# MRPL53 – Uncharacterized protein, Gallus gallus

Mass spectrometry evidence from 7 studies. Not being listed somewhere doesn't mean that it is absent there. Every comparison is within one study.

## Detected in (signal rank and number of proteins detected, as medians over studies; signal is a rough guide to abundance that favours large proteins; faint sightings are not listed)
- midbrain — no. 2200 of 5800 (1 study)
- liver — no. 2400 of 5300 (1 study)
- DT40 cells — no. 3000 of 5100 (2 studies, 2600 to 3500)
- chondrogenic micromass culture — no. 3800 of 5900 (1 study)
- brain — no. 4300 of 6300 (1 study)

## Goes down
- day 15 vs day 1 of chondrogenic culture, in chondrogenic micromass cultures from chicken embryonic limb bud chondroprogenitor cells: 1.9× (n=3)
- day 6 vs day 1 of chondrogenic culture, in chondrogenic micromass cultures from chicken embryonic limb bud chondroprogenitor cells: 2.7× (n=3)

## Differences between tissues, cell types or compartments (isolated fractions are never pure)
- migrasomes (trypsin) vs cell body, in Gallus gallus embryo cells: 2.2× higher (n=2)